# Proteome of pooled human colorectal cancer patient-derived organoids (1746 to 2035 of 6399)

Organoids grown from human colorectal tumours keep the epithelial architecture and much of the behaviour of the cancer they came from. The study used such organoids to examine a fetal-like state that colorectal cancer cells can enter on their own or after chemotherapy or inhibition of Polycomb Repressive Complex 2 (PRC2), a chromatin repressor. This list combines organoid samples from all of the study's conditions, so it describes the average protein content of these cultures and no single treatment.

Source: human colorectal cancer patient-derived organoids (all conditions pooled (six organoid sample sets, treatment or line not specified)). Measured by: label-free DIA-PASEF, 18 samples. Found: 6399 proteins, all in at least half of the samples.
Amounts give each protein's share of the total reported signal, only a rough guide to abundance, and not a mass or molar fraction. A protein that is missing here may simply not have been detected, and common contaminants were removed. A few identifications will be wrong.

Nuclear pore complex protein Nup93 (NUP93) [Q8N1F7]: 97 ppm; Protein HTATIP2 (HTATIP2) [Q9BUP3]: 97 ppm; DCC-interacting protein 13-alpha (APPL1) [Q9UKG1]: 97 ppm; [Pyruvate dehydrogenase (acetyl-transferring)] kinase isozyme 3, mitochondrial (PDK3) [Q15120]: 97 ppm; 5'-AMP-activated protein kinase catalytic subunit alpha-2 (PRKAA2) [P54646]: 97 ppm; Peflin (PEF1) [Q9UBV8]: 97 ppm; Guided entry of tail-anchored proteins factor CAMLG (CAMLG) [P49069]: 97 ppm; Scaffold attachment factor B2 (SAFB2) [Q14151]: 97 ppm; Interferon regulatory factor 2-binding protein 2 (IRF2BP2) [Q7Z5L9]: 97 ppm; Importin-9 (IPO9) [Q96P70]: 97 ppm; Zinc finger protein-like 1 (ZFPL1) [O95159]: 97 ppm; Protein transport protein Sec24A (SEC24A) [O95486]: 97 ppm; 5'-3' exoribonuclease 2 (XRN2) [Q9H0D6]: 97 ppm; N-alpha-acetyltransferase 10 (NAA10) [P41227]: 97 ppm; Large ribosomal subunit protein eL24 (RPL24) [P83731]: 97 ppm; 5'(3')-deoxyribonucleotidase, cytosolic type (NT5C) [Q8TCD5]: 97 ppm; Histone-arginine methyltransferase CARM1 (CARM1) [Q86X55]: 97 ppm; RNA-binding protein with serine-rich domain 1 (RNPS1) [Q15287]: 97 ppm; U2 small nuclear ribonucleoprotein B'' (SNRPB2) [P08579]: 97 ppm; Mitochondrial glutathione transporter SLC25A40 (SLC25A40) [Q8TBP6]: 96 ppm; Glycerol-3-phosphate dehydrogenase 1-like protein (GPD1L) [Q8N335]: 96 ppm; Constitutive coactivator of PPAR-gamma-like protein 1 (FAM120A) [Q9NZB2]: 96 ppm.
Importin subunit alpha-4 (KPNA3) [O00505]: 96 ppm; Endophilin-B2 (SH3GLB2) [Q9NR46]: 96 ppm; Serine/arginine-rich splicing factor 4 (SRSF4) [Q08170]: 96 ppm; Lipopolysaccharide-responsive and beige-like anchor protein (LRBA) [P50851]: 96 ppm; RNA-binding protein 47 (RBM47) [A0AV96]: 96 ppm; Isocitrate dehydrogenase [NAD] subunit gamma, mitochondrial (IDH3G) [P51553]: 96 ppm; Protein SCO1 homolog, mitochondrial (SCO1) [O75880]: 96 ppm; AP-3 complex subunit delta-1 (AP3D1) [O14617]: 96 ppm; SR-related and CTD-associated factor 8 (SCAF8) [Q9UPN6]: 96 ppm; Calcium homeostasis endoplasmic reticulum protein (CHERP) [Q8IWX8]: 96 ppm; Coilin (COIL) [P38432]: 96 ppm; Diablo IAP-binding mitochondrial protein (DIABLO) [Q9NR28]: 96 ppm; GPI-anchor transamidase component PIGT (PIGT) [Q969N2]: 96 ppm; Protein SON (SON) [P18583]: 96 ppm; U6 snRNA-associated Sm-like protein LSm1 (LSM1) [O15116]: 96 ppm; Uridine-cytidine kinase 2 (UCK2) [Q9BZX2]: 96 ppm; Small glutamine-rich tetratricopeptide repeat-containing protein alpha (SGTA) [O43765]: 96 ppm; Hexokinase HKDC1 (HKDC1) [Q2TB90]: 96 ppm; Translational activator of cytochrome c oxidase 1 (TACO1) [Q9BSH4]: 95 ppm; Disks large homolog 1 (DLG1) [Q12959]: 95 ppm; Inverted formin-2 (INF2) [Q27J81]: 95 ppm; Lipid scramblase CLPTM1L (CLPTM1L) [Q96KA5]: 95 ppm.
Periplakin (PPL) [O60437]: 95 ppm; Glutamate--cysteine ligase catalytic subunit (GCLC) [P48506]: 95 ppm; Transmembrane 9 superfamily member 2 (TM9SF2) [Q99805]: 95 ppm; Coiled-coil domain-containing protein 25 (CCDC25) [Q86WR0]: 95 ppm; Coronin-7 (CORO7) [P57737]: 95 ppm; PDZ domain-containing protein GIPC1 (GIPC1) [O14908]: 95 ppm; Argininosuccinate lyase (ASL) [P04424]: 95 ppm; Ribonucleoside-diphosphate reductase subunit M2 (RRM2) [P31350]: 95 ppm; Exocyst complex component 4 (EXOC4) [Q96A65]: 95 ppm; Glutamine--fructose-6-phosphate aminotransferase [isomerizing] 2 (GFPT2) [O94808]: 95 ppm; Protein CutA (CUTA) [O60888]: 95 ppm; Guanine nucleotide-binding protein subunit beta-like protein 1 (GNB1L) [Q9BYB4]: 95 ppm; WD repeat-containing protein 36 (WDR36) [Q8NI36]: 95 ppm; Protein FAM50A (FAM50A) [Q14320]: 95 ppm; cAMP-dependent protein kinase catalytic subunit alpha (PRKACA) [P17612]: 95 ppm; GTPase NRas (NRAS) [P01111]: 95 ppm; Ribose-phosphate pyrophosphokinase 2 (PRPS2) [P11908]: 95 ppm; Peptidyl-prolyl cis-trans isomerase FKBP10 (FKBP10) [Q96AY3]: 94 ppm; DnaJ homolog subfamily B member 11 (DNAJB11) [Q9UBS4]: 94 ppm; Plakophilin-2 (PKP2) [Q99959]: 94 ppm; Aldo-keto reductase family 1 member C2 (AKR1C2) [P52895]: 94 ppm, found in 16 of 18; BAG family molecular chaperone regulator 2 (BAG2) [O95816]: 94 ppm.
Eukaryotic translation initiation factor 3 subunit F (EIF3F) [O00303]: 94 ppm; Lysosomal alpha-glucosidase (GAA) [P10253]: 94 ppm; DNA-directed RNA polymerases I, II, and III subunit RPABC1 (POLR2E) [P19388]: 94 ppm; Phosphomannomutase 2 (PMM2) [O15305]: 94 ppm; Patatin-like phospholipase domain-containing protein 6 (PNPLA6) [Q8IY17]: 94 ppm; Heterogeneous nuclear ribonucleoprotein H2 (HNRNPH2) [P55795]: 94 ppm; Golgi SNAP receptor complex member 1 (GOSR1) [O95249]: 94 ppm; Mitogen-activated protein kinase 13 (MAPK13) [O15264]: 94 ppm; Ral GTPase-activating protein subunit beta (RALGAPB) [Q86X10]: 94 ppm; Lysine-specific histone demethylase 1A (KDM1A) [O60341]: 94 ppm; Protein BRICK1 (BRK1) [Q8WUW1]: 94 ppm; Replication protein A 70 kDa DNA-binding subunit (RPA1) [P27694]: 94 ppm; BUB3-interacting and GLEBS motif-containing protein ZNF207 (ZNF207) [O43670]: 93 ppm; Rho-associated protein kinase 1 (ROCK1) [Q13464]: 93 ppm; Atlastin-3 (ATL3) [Q6DD88]: 93 ppm; Sodium/potassium-transporting ATPase subunit alpha-4 (ATP1A4) [Q13733]: 93 ppm; Tyrosine-protein kinase BAZ1B (BAZ1B) [Q9UIG0]: 93 ppm; Splicing factor 3B subunit 6 (SF3B6) [Q9Y3B4]: 93 ppm; Protein farnesyltransferase/geranylgeranyltransferase type-1 subunit alpha (FNTA) [P49354]: 93 ppm; Damage-control phosphatase ARMT1 (ARMT1) [Q9H993]: 93 ppm; Zinc finger CCCH-type antiviral protein 1 (ZC3HAV1) [Q7Z2W4]: 93 ppm; YTH domain-containing family protein 2 (YTHDF2) [Q9Y5A9]: 93 ppm.
Serine/threonine-protein phosphatase PP1-gamma catalytic subunit (PPP1CC) [P36873]: 93 ppm; Dehydrogenase/reductase SDR family member 7 (DHRS7) [Q9Y394]: 93 ppm; E3 ubiquitin-protein ligase TRIP12 (TRIP12) [Q14669]: 93 ppm; Ribosome biogenesis protein WDR12 (WDR12) [Q9GZL7]: 93 ppm; Atypical kinase COQ8A, mitochondrial (COQ8A) [Q8NI60]: 93 ppm; Ubiquinone biosynthesis monooxygenase COQ6, mitochondrial (COQ6) [Q9Y2Z9]: 93 ppm; Parathymosin (PTMS) [P20962]: 93 ppm; Protein transport protein Sec24B (SEC24B) [O95487]: 93 ppm; Ras-related protein Rab-5B (RAB5B) [P61020]: 92 ppm; U4/U6 small nuclear ribonucleoprotein Prp4 (PRPF4) [O43172]: 92 ppm; Dolichyl-phosphate beta-glucosyltransferase (ALG5) [Q9Y673]: 92 ppm; Costars family protein ABRACL (ABRACL) [Q9P1F3]: 92 ppm; HEAT repeat-containing protein 1 (HEATR1) [Q9H583]: 92 ppm; HEAT repeat-containing protein 5B (HEATR5B) [Q9P2D3]: 92 ppm; Adenylate kinase 4, mitochondrial (AK4) [P27144]: 92 ppm; Porphobilinogen deaminase (HMBS) [P08397]: 92 ppm; Bifunctional coenzyme A synthase (COASY) [Q13057]: 92 ppm; Golgin subfamily A member 2 (GOLGA2) [Q08379]: 92 ppm; Methylosome protein WDR77 (WDR77) [Q9BQA1]: 92 ppm; Transmembrane protein 214 (TMEM214) [Q6NUQ4]: 92 ppm; Aldo-keto reductase family 7 member A3 (AKR7A3) [O95154]: 92 ppm; Casein kinase II subunit alpha' (CSNK2A2) [P19784]: 92 ppm.
AP-2 complex subunit alpha-1 (AP2A1) [O95782]: 92 ppm; Negative elongation factor E (NELFE) [P18615]: 92 ppm; DNA-directed RNA polymerase II subunit RPB3 (POLR2C) [P19387]: 91 ppm; Vacuolar protein sorting-associated protein VTA1 homolog (VTA1) [Q9NP79]: 91 ppm; Acylamino-acid-releasing enzyme (APEH) [P13798]: 91 ppm; Nucleoredoxin (NXN) [Q6DKJ4]: 91 ppm; Conserved oligomeric Golgi complex subunit 5 (COG5) [Q9UP83]: 91 ppm; tRNA (guanine(27)-N(2))-dimethyltransferase (TRMT1L) [Q7Z2T5]: 91 ppm; Clathrin light chain B (CLTB) [P09497]: 91 ppm; Lysophospholipase-like protein 1 (LYPLAL1) [Q5VWZ2]: 91 ppm; CDK5 regulatory subunit-associated protein 3 (CDK5RAP3) [Q96JB5]: 91 ppm; Adipose-secreted signaling protein (ADISSP) [Q9GZN8]: 91 ppm; Choline-phosphate cytidylyltransferase A (PCYT1A) [P49585]: 91 ppm; N-acetylgalactosamine-6-sulfatase (GALNS) [P34059]: 91 ppm; Oxaloacetate tautomerase FAHD2A, mitochondrial (FAHD2A) [Q96GK7]: 91 ppm; Ubiquitin-fold modifier-conjugating enzyme 1 (UFC1) [Q9Y3C8]: 90 ppm; Mothers against decapentaplegic homolog 5 (SMAD5) [Q99717]: 90 ppm; All-trans-retinol 13,14-reductase (RETSAT) [Q6NUM9]: 90 ppm; L-fucose kinase (FCSK) [Q8N0W3]: 90 ppm; NPC intracellular cholesterol transporter 2 (NPC2) [P61916]: 90 ppm; NADH-ubiquinone oxidoreductase chain 1 (MT-ND1) [P03886]: 90 ppm; Cyclin-dependent kinase 2 (CDK2) [P24941]: 90 ppm.
ER membrane protein complex subunit 5 (MMGT1) [Q8N4V1]: 90 ppm; Kallikrein-6 (KLK6) [Q92876]: 90 ppm; L-2-hydroxyglutarate dehydrogenase, mitochondrial (L2HGDH) [Q9H9P8]: 90 ppm; Procollagen-lysine,2-oxoglutarate 5-dioxygenase 1 (PLOD1) [Q02809]: 90 ppm; Anaphase-promoting complex subunit 5 (ANAPC5) [Q9UJX4]: 90 ppm; Protein SAAL1 (SAAL1) [Q96ER3]: 90 ppm; Tetratricopeptide repeat protein 19, mitochondrial (TTC19) [Q6DKK2]: 90 ppm; Polyadenylate-binding protein-interacting protein 1 (PAIP1) [Q9H074]: 90 ppm; Acyl-CoA-binding domain-containing protein 5 (ACBD5) [Q5T8D3]: 90 ppm; Protein kinase C alpha type (PRKCA) [P17252]: 90 ppm; MYG1 exonuclease (MYG1) [Q9HB07]: 90 ppm; Cytochrome c oxidase assembly protein COX20, mitochondrial (COX20) [Q5RI15]: 90 ppm; Mitochondrial import receptor subunit TOM34 (TOMM34) [Q15785]: 90 ppm; Calpain-5 (CAPN5) [O15484]: 90 ppm; Cleavage and polyadenylation specificity factor subunit 1 (CPSF1) [Q10570]: 90 ppm; Ubiquitin-conjugating enzyme E2 K (UBE2K) [P61086]: 89 ppm; U4/U6.U5 tri-snRNP-associated protein 1 (SART1) [O43290]: 89 ppm; Leucine-rich repeat and WD repeat-containing protein 1 (LRWD1) [Q9UFC0]: 89 ppm; WD repeat-containing protein 11 (WDR11) [Q9BZH6]: 89 ppm; PCI domain-containing protein 2 (PCID2) [Q5JVF3]: 89 ppm; RNA-binding protein Raly (RALY) [Q9UKM9]: 89 ppm; REST corepressor 1 (RCOR1) [Q9UKL0]: 89 ppm.
cAMP-dependent protein kinase type II-beta regulatory subunit (PRKAR2B) [P31323]: 89 ppm; Fanconi anemia group I protein (FANCI) [Q9NVI1]: 89 ppm; Adenylosuccinate lyase (ADSL) [P30566]: 89 ppm; Endoribonuclease LACTB2 (LACTB2) [Q53H82]: 89 ppm; 5'-nucleotidase domain-containing protein 3 (NT5DC3) [Q86UY8]: 89 ppm; Coronin-1B (CORO1B) [Q9BR76]: 89 ppm; Lanosterol 14-alpha demethylase (CYP51A1) [Q16850]: 89 ppm; Disks large homolog 3 (DLG3) [Q92796]: 89 ppm; Calcineurin B homologous protein 3 (TESC) [Q96BS2]: 89 ppm; ARF GTPase-activating protein GIT1 (GIT1) [Q9Y2X7]: 89 ppm; Jupiter microtubule associated homolog 2 (JPT2) [Q9H910]: 88 ppm; Nuclear pore complex protein Nup85 (NUP85) [Q9BW27]: 88 ppm; Ras-related protein Rab-25 (RAB25) [P57735]: 88 ppm; Eukaryotic translation initiation factor 5B (EIF5B) [O60841]: 88 ppm; Sorting nexin-1 (SNX1) [Q13596]: 88 ppm; Occludin (OCLN) [Q16625]: 88 ppm; FAD synthase (FLAD1) [Q8NFF5]: 88 ppm; Prominin-1 (PROM1) [O43490]: 88 ppm; Thioredoxin-like protein 1 (TXNL1) [O43396]: 88 ppm; Kinesin-like protein KIF23 (KIF23) [Q02241]: 88 ppm; Pre-rRNA-processing protein TSR1 homolog (TSR1) [Q2NL82]: 88 ppm; Nuclear pore complex protein Nup50 (NUP50) [Q9UKX7]: 88 ppm.
Large ribosomal subunit protein mL53 (MRPL53) [Q96EL3]: 88 ppm; DNA-directed RNA polymerase II subunit RPB4 (POLR2D) [O15514]: 88 ppm; Beta/gamma crystallin domain-containing protein 1 (CRYBG1) [Q9Y4K1]: 87 ppm; mRNA-decapping enzyme 1A (DCP1A) [Q9NPI6]: 87 ppm; Thioredoxin-interacting protein (TXNIP) [Q9H3M7]: 87 ppm; WASH complex subunit 2C (WASHC2C) [Q9Y4E1]: 87 ppm; AP-3 complex subunit beta-1 (AP3B1) [O00203]: 87 ppm; CLIP-associating protein 2 (CLASP2) [O75122]: 87 ppm; Mitochondrial inner membrane m-AAA protease component AFG3L2 (AFG3L2) [Q9Y4W6]: 87 ppm; 2',5'-phosphodiesterase 12 (PDE12) [Q6L8Q7]: 87 ppm; Gamma-tubulin complex component 2 (TUBGCP2) [Q9BSJ2]: 87 ppm; Bleomycin hydrolase (BLMH) [Q13867]: 87 ppm; Chromatin target of PRMT1 protein (CHTOP) [Q9Y3Y2]: 87 ppm; Something about silencing protein 10 (UTP3) [Q9NQZ2]: 87 ppm; Carboxymethylenebutenolidase homolog (CMBL) [Q96DG6]: 87 ppm, found in 15 of 18; Integrator complex subunit 1 (INTS1) [Q8N201]: 87 ppm; NADH dehydrogenase [ubiquinone] iron-sulfur protein 6, mitochondrial (NDUFS6) [O75380]: 87 ppm; Cytochrome b-245 chaperone 1 (CYBC1) [Q9BQA9]: 87 ppm; Dual specificity mitogen-activated protein kinase kinase 3 (MAP2K3) [P46734]: 87 ppm; eIF5-mimic protein 2 (BZW1) [Q7L1Q6]: 87 ppm; Serine/threonine-protein kinase 26 (STK26) [Q9P289]: 87 ppm; Carnitine O-palmitoyltransferase 2, mitochondrial (CPT2) [P23786]: 87 ppm.
ATP-dependent RNA helicase DDX54 (DDX54) [Q8TDD1]: 86 ppm; Protein lin-7 homolog C (LIN7C) [Q9NUP9]: 86 ppm; Succinate-semialdehyde dehydrogenase, mitochondrial (ALDH5A1) [P51649]: 86 ppm; Caspase-3 (CASP3) [P42574]: 86 ppm; Zinc finger ZZ-type and EF-hand domain-containing protein 1 (ZZEF1) [O43149]: 86 ppm; Neurolysin, mitochondrial (NLN) [Q9BYT8]: 86 ppm; Luc7-like protein 3 (LUC7L3) [O95232]: 86 ppm; Selenocysteine lyase (SCLY) [Q96I15]: 86 ppm; Exportin-4 (XPO4) [Q9C0E2]: 86 ppm; Alpha-adducin (ADD1) [P35611]: 86 ppm; HIRA-interacting protein 3 (HIRIP3) [Q9BW71]: 86 ppm, found in 17 of 18; Small ribosomal subunit protein mS22 (MRPS22) [P82650]: 86 ppm; 45 kDa calcium-binding protein (SDF4) [Q9BRK5]: 86 ppm; Guanine nucleotide-binding protein G(I)/G(S)/G(O) subunit gamma-12 (GNG12) [Q9UBI6]: 86 ppm; Transferrin receptor protein 1 (TFRC) [P02786]: 86 ppm; Tubulin-folding cofactor B (TBCB) [Q99426]: 86 ppm; Caspase-7 (CASP7) [P55210]: 86 ppm; Ras GTPase-activating protein 1 (RASA1) [P20936]: 86 ppm; Protein phosphatase 1B (PPM1B) [O75688]: 86 ppm; Nucleosome-remodeling factor subunit BPTF (BPTF) [Q12830]: 86 ppm; Pre-mRNA-processing factor 40 homolog A (PRPF40A) [O75400]: 86 ppm; Retinol dehydrogenase 11 (RDH11) [Q8TC12]: 86 ppm.
DnaJ homolog subfamily A member 2 (DNAJA2) [O60884]: 86 ppm; Lysine-specific demethylase 3B (KDM3B) [Q7LBC6]: 86 ppm; Serine/threonine-protein phosphatase 2A 56 kDa regulatory subunit delta isoform (PPP2R5D) [Q14738]: 86 ppm; DNA-directed RNA polymerases I, II, and III subunit RPABC3 (POLR2H) [P52434]: 85 ppm; Signal recognition particle subunit SRP72 (SRP72) [O76094]: 85 ppm; Thioredoxin reductase-like selenoprotein T (SELENOT) [P62341]: 85 ppm; AP-1 complex subunit gamma-1 (AP1G1) [O43747]: 85 ppm; Large ribosomal subunit protein mL38 (MRPL38) [Q96DV4]: 85 ppm; Rab3 GTPase-activating protein non-catalytic subunit (RAB3GAP2) [Q9H2M9]: 85 ppm; ATP-dependent DNA/RNA helicase DHX36 (DHX36) [Q9H2U1]: 85 ppm; Myocardin-related transcription factor B (MRTFB) [Q9ULH7]: 85 ppm; Trafficking protein particle complex subunit 3 (TRAPPC3) [O43617]: 85 ppm; Ubiquitin-like-conjugating enzyme ATG3 (ATG3) [Q9NT62]: 85 ppm; ATPase family AAA domain-containing protein 3A (ATAD3A) [Q9NVI7]: 85 ppm; tRNA (guanine-N(7)-)-methyltransferase (METTL1) [Q9UBP6]: 85 ppm; Long-chain-fatty-acid--CoA ligase 4 (ACSL4) [O60488]: 85 ppm; Stromal interaction molecule 1 (STIM1) [Q13586]: 85 ppm; Ankyrin repeat domain-containing protein 22 (ANKRD22) [Q5VYY1]: 84 ppm; Testis-expressed protein 10 (TEX10) [Q9NXF1]: 84 ppm; Mitochondrial import receptor subunit TOM40 homolog (TOMM40) [O96008]: 84 ppm; MTOR-associated protein MEAK7 (MEAK7) [Q6P9B6]: 84 ppm; Protein scribble homolog (SCRIB) [Q14160]: 84 ppm.
Rho GTPase-activating protein 12 (ARHGAP12) [Q8IWW6]: 84 ppm; Actin-related protein 2/3 complex subunit 1A (ARPC1A) [Q92747]: 84 ppm; Leucine-rich repeat-containing protein 1 (LRRC1) [Q9BTT6]: 84 ppm; F-box only protein 38 (FBXO38) [Q6PIJ6]: 84 ppm; Mitochondrial-processing peptidase subunit alpha (PMPCA) [Q10713]: 84 ppm; Nucleoporin Nup37 (NUP37) [Q8NFH4]: 84 ppm; Deoxyribose-phosphate aldolase (DERA) [Q9Y315]: 84 ppm; ADP-dependent glucokinase (ADPGK) [Q9BRR6]: 84 ppm; Tax1-binding protein 3 (TAX1BP3) [O14907]: 84 ppm; Beta-2-syntrophin (SNTB2) [Q13425]: 84 ppm; Serine/threonine-protein kinase 24 (STK24) [Q9Y6E0]: 84 ppm; Unconventional myosin-Vb (MYO5B) [Q9ULV0]: 84 ppm; Exocyst complex component 1 (EXOC1) [Q9NV70]: 84 ppm; 6-phosphofructo-2-kinase/fructose-2,6-bisphosphatase 2 (PFKFB2) [O60825]: 83 ppm; Electrogenic aspartate/glutamate antiporter SLC25A12, mitochondrial (SLC25A12) [O75746]: 83 ppm; Multifunctional procollagen lysine hydroxylase and glycosyltransferase LH3 (PLOD3) [O60568]: 83 ppm; mRNA export factor RAE1 (RAE1) [P78406]: 83 ppm; Oxysterol-binding protein-related protein 8 (OSBPL8) [Q9BZF1]: 83 ppm; Regulator of MON1-CCZ1 complex (RMC1) [Q96DM3]: 83 ppm; Zinc finger RNA-binding protein (ZFR) [Q96KR1]: 83 ppm; Cullin-2 (CUL2) [Q13617]: 83 ppm; 5'-nucleotidase (NT5E) [P21589]: 83 ppm.
Diacylglycerol lipase-beta (DAGLB) [Q8NCG7]: 83 ppm; Mitochondrial proton/calcium exchanger protein (LETM1) [O95202]: 83 ppm; Guanine nucleotide-binding protein-like 3 (GNL3) [Q9BVP2]: 83 ppm; tRNA (guanine(26)-N(2))-dimethyltransferase (TRMT1) [Q9NXH9]: 83 ppm; Sickle tail protein homolog (KIAA1217) [Q5T5P2]: 83 ppm; RNA-binding protein 42 (RBM42) [Q9BTD8]: 83 ppm; Superkiller complex protein 8 (SKIC8) [Q9GZS3]: 83 ppm; Origin recognition complex subunit 4 (ORC4) [O43929]: 83 ppm; Symplekin (SYMPK) [Q92797]: 83 ppm; GTPase KRas (KRAS) [P01116]: 82 ppm; WASH complex subunit 5 (WASHC5) [Q12768]: 82 ppm; Regulator of microtubule dynamics protein 1 (RMDN1) [Q96DB5]: 82 ppm; Protein FAM98A (FAM98A) [Q8NCA5]: 82 ppm; Clathrin interactor 1 (CLINT1) [Q14677]: 82 ppm; Protein RER1 (RER1) [O15258]: 82 ppm; Peroxisomal acyl-coenzyme A oxidase 1 (ACOX1) [Q15067]: 82 ppm; Endoplasmic reticulum lectin 1 (ERLEC1) [Q96DZ1]: 82 ppm; Zyxin (ZYX) [Q15942]: 82 ppm; Sister chromatid cohesion protein PDS5 homolog A (PDS5A) [Q29RF7]: 82 ppm; Zinc phosphodiesterase ELAC protein 2 (ELAC2) [Q9BQ52]: 82 ppm; Neutral cholesterol ester hydrolase 1 (NCEH1) [Q6PIU2]: 82 ppm; Syntaxin-10 (STX10) [O60499]: 82 ppm.
ADP-ribosylation factor-like protein 6-interacting protein 1 (ARL6IP1) [Q15041]: 82 ppm; Chromodomain-helicase-DNA-binding protein 5 (CHD5) [Q8TDI0]: 82 ppm; V-type proton ATPase subunit H (ATP6V1H) [Q9UI12]: 82 ppm; Mitochondrial import inner membrane translocase subunit Tim8 A (TIMM8A) [O60220]: 82 ppm.